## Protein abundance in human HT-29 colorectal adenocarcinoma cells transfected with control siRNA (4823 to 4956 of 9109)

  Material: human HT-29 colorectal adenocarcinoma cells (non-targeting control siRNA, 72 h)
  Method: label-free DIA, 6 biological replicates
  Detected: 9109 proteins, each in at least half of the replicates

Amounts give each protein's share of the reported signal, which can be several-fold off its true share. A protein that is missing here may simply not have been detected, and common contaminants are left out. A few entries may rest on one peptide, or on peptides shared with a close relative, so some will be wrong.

{"Rank": 4823, "Gene name": "NOXO1", "Description": "NADPH oxidase organizer 1", "Abundance (ppm)": 24}
{"Rank": 4824, "Gene name": "GFM2", "Description": "Ribosome-releasing factor 2, mitochondrial", "Abundance (ppm)": 24}
{"Rank": 4825, "Gene name": "WASHC3", "Description": "WASH complex subunit 3", "Abundance (ppm)": 24}
{"Rank": 4826, "Gene name": "TRIM47", "Description": "E3 ubiquitin-protein ligase TRIM47", "Abundance (ppm)": 24}
{"Rank": 4827, "Gene name": "YTHDC2", "Description": "3'-5' RNA helicase YTHDC2", "Abundance (ppm)": 24}
{"Rank": 4828, "Gene name": "CEP104", "Description": "Centrosomal protein of 104 kDa", "Abundance (ppm)": 24}
{"Rank": 4829, "Gene name": "COMMD8", "Description": "COMM domain-containing protein 8", "Abundance (ppm)": 24}
{"Rank": 4830, "Gene name": "UVRAG", "Description": "UV radiation resistance-associated gene protein", "Abundance (ppm)": 24}
{"Rank": 4831, "Gene name": "TTC21A", "Description": "Tetratricopeptide repeat protein 21A", "Abundance (ppm)": 24}
{"Rank": 4832, "Gene name": "IFT25", "Description": "Intraflagellar transport protein 25 homolog", "Abundance (ppm)": 24}
{"Rank": 4833, "Gene name": "GOLIM4", "Description": "Golgi integral membrane protein 4", "Abundance (ppm)": 24}
{"Rank": 4834, "Gene name": "RAB27A", "Description": "Ras-related protein Rab-27A", "Abundance (ppm)": 24}
{"Rank": 4835, "Gene name": "FMC1", "Description": "Protein FMC1 homolog", "Abundance (ppm)": 24}
{"Rank": 4836, "Gene name": "B4GALT7", "Description": "Beta-1,4-galactosyltransferase 7", "Abundance (ppm)": 24}
{"Rank": 4837, "Gene name": "TAP1", "Description": "Antigen peptide transporter 1", "Abundance (ppm)": 24}
{"Rank": 4838, "Gene name": "CKAP2", "Description": "Cytoskeleton-associated protein 2", "Abundance (ppm)": 24}
{"Rank": 4839, "Gene name": "TRAPPC5", "Description": "Trafficking protein particle complex subunit 5", "Abundance (ppm)": 24}
{"Rank": 4840, "Gene name": "RANBP9", "Description": "Ran-binding protein 9", "Abundance (ppm)": 24}
{"Rank": 4841, "Gene name": "ABCB5", "Description": "ATP-binding cassette sub-family B member 5", "Abundance (ppm)": 24}
{"Rank": 4842, "Gene name": "LLGL1", "Description": "Lethal(2) giant larvae protein homolog 1", "Abundance (ppm)": 24}
{"Rank": 4843, "Gene name": "ZNFX1", "Description": "NFX1-type zinc finger-containing protein 1", "Abundance (ppm)": 24}
{"Rank": 4844, "Gene name": "SRSF4", "Description": "Serine/arginine-rich splicing factor 4", "Abundance (ppm)": 24}
{"Rank": 4845, "Gene name": "ARFGEF3", "Description": "Brefeldin A-inhibited guanine nucleotide-exchange protein 3", "Abundance (ppm)": 24}
{"Rank": 4846, "Gene name": "FBXO4", "Description": "F-box only protein 4", "Abundance (ppm)": 24}
{"Rank": 4847, "Gene name": "MOCS3", "Description": "Adenylyltransferase and sulfurtransferase MOCS3", "Abundance (ppm)": 24}
{"Rank": 4848, "Gene name": "ACTR10", "Description": "Actin-related protein 10", "Abundance (ppm)": 24}
{"Rank": 4849, "Gene name": "DAPK1", "Description": "Death-associated protein kinase 1", "Abundance (ppm)": 24}
{"Rank": 4850, "Gene name": "KATNA1", "Description": "Katanin p60 ATPase-containing subunit A1", "Abundance (ppm)": 24}
{"Rank": 4851, "Gene name": "FAM114A1", "Description": "Protein NOXP20", "Abundance (ppm)": 24}
{"Rank": 4852, "Gene name": "EHF", "Description": "ETS homologous factor", "Abundance (ppm)": 24}
{"Rank": 4853, "Gene name": "PYGO2", "Description": "Pygopus homolog 2", "Abundance (ppm)": 24}
{"Rank": 4854, "Gene name": "LONP2", "Description": "Lon protease homolog 2, peroxisomal", "Abundance (ppm)": 24}
{"Rank": 4855, "Gene name": "HNF1B", "Description": "Hepatocyte nuclear factor 1-beta", "Abundance (ppm)": 24}
{"Rank": 4856, "Gene name": "DVL3", "Description": "Segment polarity protein dishevelled homolog DVL-3", "Abundance (ppm)": 24}
{"Rank": 4857, "Gene name": "GMEB2", "Description": "Glucocorticoid modulatory element-binding protein 2", "Abundance (ppm)": 24}
{"Rank": 4858, "Gene name": "NKIRAS2", "Description": "NF-kappa-B inhibitor-interacting Ras-like protein 2", "Abundance (ppm)": 24}
{"Rank": 4859, "Gene name": "SREK1", "Description": "Splicing regulatory glutamine/lysine-rich protein 1", "Abundance (ppm)": 24}
{"Rank": 4860, "Gene name": "ANKMY2", "Description": "Ankyrin repeat and MYND domain-containing protein 2", "Abundance (ppm)": 24}
{"Rank": 4861, "Gene name": "TREX1", "Description": "Three-prime repair exonuclease 1", "Abundance (ppm)": 24}
{"Rank": 4862, "Gene name": "SEC14L1", "Description": "SEC14-like protein 1", "Abundance (ppm)": 24}
{"Rank": 4863, "Gene name": "SUN2", "Description": "SUN domain-containing protein 2", "Abundance (ppm)": 24}
{"Rank": 4864, "Gene name": "ANAPC4", "Description": "Anaphase-promoting complex subunit 4", "Abundance (ppm)": 24}
{"Rank": 4865, "Gene name": "PDK1", "Description": "[Pyruvate dehydrogenase (acetyl-transferring)] kinase isozyme 1, mitochondrial", "Abundance (ppm)": 24}
{"Rank": 4866, "Gene name": "POLR2J2/POLR2J3", "Description": "DNA-directed RNA polymerase II subunit RPB11-b1", "Abundance (ppm)": 24}
{"Rank": 4867, "Gene name": "RREB1", "Description": "Ras-responsive element-binding protein 1", "Abundance (ppm)": 24}
{"Rank": 4868, "Gene name": "TRIM3", "Description": "Tripartite motif-containing protein 3", "Abundance (ppm)": 24}
{"Rank": 4869, "Gene name": "PRUNE1", "Description": "Exopolyphosphatase PRUNE1", "Abundance (ppm)": 24}
{"Rank": 4870, "Gene name": "UBE2Q2", "Description": "Ubiquitin-conjugating enzyme E2 Q2", "Abundance (ppm)": 24}
{"Rank": 4871, "Gene name": "RNF181", "Description": "E3 ubiquitin-protein ligase RNF181", "Abundance (ppm)": 24}
{"Rank": 4872, "Gene name": "RBM5", "Description": "RNA-binding protein 5", "Abundance (ppm)": 24}
{"Rank": 4873, "Gene name": "TRIM11", "Description": "E3 ubiquitin-protein ligase TRIM11", "Abundance (ppm)": 24}
{"Rank": 4874, "Gene name": "RCE1", "Description": "CAAX prenyl protease 2", "Abundance (ppm)": 24}
{"Rank": 4875, "Gene name": "RAB12", "Description": "Ras-related protein Rab-12", "Abundance (ppm)": 24}
{"Rank": 4876, "Gene name": "ELP4", "Description": "Elongator complex protein 4", "Abundance (ppm)": 24}
{"Rank": 4877, "Gene name": "AGAP1", "Description": "Arf-GAP with GTPase, ANK repeat and PH domain-containing protein 1", "Abundance (ppm)": 24}
{"Rank": 4878, "Gene name": "TRAPPC9", "Description": "Trafficking protein particle complex subunit 9", "Abundance (ppm)": 24}
{"Rank": 4879, "Gene name": "PPP4R3B", "Description": "Serine/threonine-protein phosphatase 4 regulatory subunit 3B", "Abundance (ppm)": 24}
{"Rank": 4880, "Gene name": "MAGED1", "Description": "Melanoma-associated antigen D1", "Abundance (ppm)": 24}
{"Rank": 4881, "Gene name": "GCFC2", "Description": "Intron Large complex component GCFC2", "Abundance (ppm)": 24}
{"Rank": 4882, "Gene name": "FCSK", "Description": "L-fucose kinase", "Abundance (ppm)": 24}
{"Rank": 4883, "Gene name": "WNK2", "Description": "Serine/threonine-protein kinase WNK2", "Abundance (ppm)": 24}
{"Rank": 4884, "Gene name": "SDE2", "Description": "Splicing regulator SDE2", "Abundance (ppm)": 24}
{"Rank": 4885, "Gene name": "IGF2", "Description": "Insulin-like growth factor 2", "Abundance (ppm)": 24}
{"Rank": 4886, "Gene name": "CHEK2", "Description": "Serine/threonine-protein kinase Chk2", "Abundance (ppm)": 23}
{"Rank": 4887, "Gene name": "CDC42BPB", "Description": "Serine/threonine-protein kinase MRCK beta", "Abundance (ppm)": 23}
{"Rank": 4888, "Gene name": "PNMA2", "Description": "Paraneoplastic antigen Ma2", "Abundance (ppm)": 23}
{"Rank": 4889, "Gene name": "KDF1", "Description": "Keratinocyte differentiation factor 1", "Abundance (ppm)": 23}
{"Rank": 4890, "Gene name": "AKAP8", "Description": "A-kinase anchor protein 8", "Abundance (ppm)": 23}
{"Rank": 4891, "Gene name": "MIER1", "Description": "Mesoderm induction early response protein 1", "Abundance (ppm)": 23}
{"Rank": 4892, "Gene name": "MAN1A1", "Description": "Mannosyl-oligosaccharide 1,2-alpha-mannosidase IA", "Abundance (ppm)": 23}
{"Rank": 4893, "Gene name": "OMA1", "Description": "Metalloendopeptidase OMA1, mitochondrial", "Abundance (ppm)": 23}
{"Rank": 4894, "Gene name": "MYCBP2", "Description": "E3 ubiquitin-protein ligase MYCBP2", "Abundance (ppm)": 23}
{"Rank": 4895, "Gene name": "YIF1B", "Description": "Protein YIF1B", "Abundance (ppm)": 23}
{"Rank": 4896, "Gene name": "FZD6", "Description": "Frizzled-6", "Abundance (ppm)": 23}
{"Rank": 4897, "Gene name": "IFITM2", "Description": "Interferon-induced transmembrane protein 2", "Abundance (ppm)": 23}
{"Rank": 4898, "Gene name": "ATG13", "Description": "Autophagy-related protein 13", "Abundance (ppm)": 23}
{"Rank": 4899, "Gene name": "TSEN15", "Description": "tRNA-splicing endonuclease subunit Sen15", "Abundance (ppm)": 23}
{"Rank": 4900, "Gene name": "COX19", "Description": "Cytochrome c oxidase assembly protein COX19", "Abundance (ppm)": 23}
{"Rank": 4901, "Gene name": "SLC12A9", "Description": "Solute carrier family 12 member 9", "Abundance (ppm)": 23}
{"Rank": 4902, "Gene name": "ZNF579", "Description": "Zinc finger protein 579", "Abundance (ppm)": 23}
{"Rank": 4903, "Gene name": "ZNF609", "Description": "Zinc finger protein 609", "Abundance (ppm)": 23}
{"Rank": 4904, "Gene name": "TBC1D5", "Description": "TBC1 domain family member 5", "Abundance (ppm)": 23}
{"Rank": 4905, "Gene name": "ZNF143", "Description": "Zinc finger protein 143", "Abundance (ppm)": 23}
{"Rank": 4906, "Gene name": "BRK1", "Description": "Protein BRICK1", "Abundance (ppm)": 23}
{"Rank": 4907, "Gene name": "SLC35E1", "Description": "Solute carrier family 35 member E1", "Abundance (ppm)": 23}
{"Rank": 4908, "Gene name": "OXSM", "Description": "3-oxoacyl-[acyl-carrier-protein] synthase, mitochondrial", "Abundance (ppm)": 23}
{"Rank": 4909, "Gene name": "BUB1B", "Description": "Mitotic checkpoint serine/threonine-protein kinase BUB1 beta", "Abundance (ppm)": 23}
{"Rank": 4910, "Gene name": "VAMP5", "Description": "Vesicle-associated membrane protein 5", "Abundance (ppm)": 23}
{"Rank": 4911, "Gene name": "INTS6", "Description": "Integrator complex subunit 6", "Abundance (ppm)": 23}
{"Rank": 4912, "Gene name": "TRIM16", "Description": "Tripartite motif-containing protein 16", "Abundance (ppm)": 23}
{"Rank": 4913, "Gene name": "WARS2", "Description": "Tryptophan--tRNA ligase, mitochondrial", "Abundance (ppm)": 23}
{"Rank": 4914, "Gene name": "ARIH1", "Description": "E3 ubiquitin-protein ligase ARIH1", "Abundance (ppm)": 23}
{"Rank": 4915, "Gene name": "ARL15", "Description": "ADP-ribosylation factor-like protein 15", "Abundance (ppm)": 23}
{"Rank": 4916, "Gene name": "LATS2", "Description": "Serine/threonine-protein kinase LATS2", "Abundance (ppm)": 23}
{"Rank": 4917, "Gene name": "CDKAL1", "Description": "Threonylcarbamoyladenosine tRNA methylthiotransferase", "Abundance (ppm)": 23}
{"Rank": 4918, "Gene name": "PROS1", "Description": "Vitamin K-dependent protein S", "Abundance (ppm)": 23}
{"Rank": 4919, "Gene name": "BLOC1S2", "Description": "Biogenesis of lysosome-related organelles complex 1 subunit 2", "Abundance (ppm)": 23}
{"Rank": 4920, "Gene name": "MAP3K2", "Description": "Mitogen-activated protein kinase kinase kinase 2", "Abundance (ppm)": 23}
{"Rank": 4921, "Gene name": "B3GNT3", "Description": "N-acetyllactosaminide beta-1,3-N-acetylglucosaminyltransferase 3", "Abundance (ppm)": 23}
{"Rank": 4922, "Gene name": "GPR108", "Description": "Protein GPR108", "Abundance (ppm)": 23}
{"Rank": 4923, "Gene name": "TRPT1", "Description": "tRNA 2'-phosphotransferase 1", "Abundance (ppm)": 23}
{"Rank": 4924, "Gene name": "C1orf52", "Description": "UPF0690 protein C1orf52", "Abundance (ppm)": 23}
{"Rank": 4925, "Gene name": "KLK11", "Description": "Kallikrein-11", "Abundance (ppm)": 23}
{"Rank": 4926, "Gene name": "COMTD1", "Description": "Catechol O-methyltransferase domain-containing protein 1", "Abundance (ppm)": 23}
{"Rank": 4927, "Gene name": "KDM4A", "Description": "Lysine-specific demethylase 4A", "Abundance (ppm)": 23}
{"Rank": 4928, "Gene name": "PPP1R3D", "Description": "Protein phosphatase 1 regulatory subunit 3D", "Abundance (ppm)": 23}
{"Rank": 4929, "Gene name": "DNASE1L1", "Description": "Deoxyribonuclease-1-like 1", "Abundance (ppm)": 23}
{"Rank": 4930, "Gene name": "ALKBH4", "Description": "Alpha-ketoglutarate-dependent dioxygenase alkB homolog 4", "Abundance (ppm)": 23}
{"Rank": 4931, "Gene name": "TMEM181", "Description": "Transmembrane protein 181", "Abundance (ppm)": 23}
{"Rank": 4932, "Gene name": "PBX2", "Description": "Pre-B-cell leukemia transcription factor 2", "Abundance (ppm)": 23}
{"Rank": 4933, "Gene name": "KIF21A", "Description": "Kinesin-like protein KIF21A", "Abundance (ppm)": 23}
{"Rank": 4934, "Gene name": "PLPP1", "Description": "Phospholipid phosphatase 1", "Abundance (ppm)": 23}
{"Rank": 4935, "Gene name": "BSPRY", "Description": "B box and SPRY domain-containing protein", "Abundance (ppm)": 23}
{"Rank": 4936, "Gene name": "FAM83D", "Description": "Protein FAM83D", "Abundance (ppm)": 23}
{"Rank": 4937, "Gene name": "SLC11A2", "Description": "Natural resistance-associated macrophage protein 2", "Abundance (ppm)": 23}
{"Rank": 4938, "Gene name": "TOMM5", "Description": "Mitochondrial import receptor subunit TOM5 homolog", "Abundance (ppm)": 23}
{"Rank": 4939, "Gene name": "ACSF3", "Description": "Malonate--CoA ligase ACSF3, mitochondrial", "Abundance (ppm)": 23}
{"Rank": 4940, "Gene name": "ALG2", "Description": "Alpha-1,3/1,6-mannosyltransferase ALG2", "Abundance (ppm)": 23}
{"Rank": 4941, "Gene name": "HOXA10", "Description": "Homeobox protein Hox-A10", "Abundance (ppm)": 23}
{"Rank": 4942, "Gene name": "CD276", "Description": "CD276 antigen", "Abundance (ppm)": 23}
{"Rank": 4943, "Gene name": "CCDC43", "Description": "Coiled-coil domain-containing protein 43", "Abundance (ppm)": 23}
{"Rank": 4944, "Gene name": "MROH1", "Description": "Maestro heat-like repeat-containing protein family member 1", "Abundance (ppm)": 23}
{"Rank": 4945, "Gene name": "CBLC", "Description": "E3 ubiquitin-protein ligase CBL-C", "Abundance (ppm)": 23}
{"Rank": 4946, "Gene name": "CDK5RAP1", "Description": "Mitochondrial tRNA methylthiotransferase CDK5RAP1", "Abundance (ppm)": 23}
{"Rank": 4947, "Gene name": "TBP", "Description": "TATA-box-binding protein", "Abundance (ppm)": 23}
{"Rank": 4948, "Gene name": "RPUSD2", "Description": "Pseudouridylate synthase RPUSD2", "Abundance (ppm)": 23}
{"Rank": 4949, "Gene name": "PRKAB1", "Description": "5'-AMP-activated protein kinase subunit beta-1", "Abundance (ppm)": 23}
{"Rank": 4950, "Gene name": "HAUS6", "Description": "HAUS augmin-like complex subunit 6", "Abundance (ppm)": 23}
{"Rank": 4951, "Gene name": "CHMP6", "Description": "Charged multivesicular body protein 6", "Abundance (ppm)": 23}
{"Rank": 4952, "Gene name": "DGUOK", "Description": "Deoxyguanosine kinase, mitochondrial", "Abundance (ppm)": 23}
{"Rank": 4953, "Gene name": "MMS22L", "Description": "Protein MMS22-like", "Abundance (ppm)": 23}
{"Rank": 4954, "Gene name": "SEMA4G", "Description": "Semaphorin-4G", "Abundance (ppm)": 23}
{"Rank": 4955, "Gene name": "VPS41", "Description": "Vacuolar protein sorting-associated protein 41 homolog", "Abundance (ppm)": 23}
{"Rank": 4956, "Gene name": "SPNS1", "Description": "Protein spinster homolog 1", "Abundance (ppm)": 23}